# LOC103625835, Photosystem I reaction center subunit III, Zea mays

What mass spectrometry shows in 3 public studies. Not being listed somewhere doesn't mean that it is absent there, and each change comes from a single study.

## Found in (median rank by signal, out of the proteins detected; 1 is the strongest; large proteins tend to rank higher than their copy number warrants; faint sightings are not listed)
leaf (Zea mays with Bipolaris maydis) — no. 54 of 680 (1 study)
leaf — no. 110 of 1400 (2 studies, 39 to 180)

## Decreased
PEG osmotic stress vs control in tolerant line — leaves of popcorn maize seedlings of the osmotic-tolerant inbred line 1824-2 — 6× (n=3)
PEG osmotic stress vs control in sensitive line — leaves of popcorn maize seedlings of the osmotic-sensitive inbred line 1877-3 — 9.3× (n=3)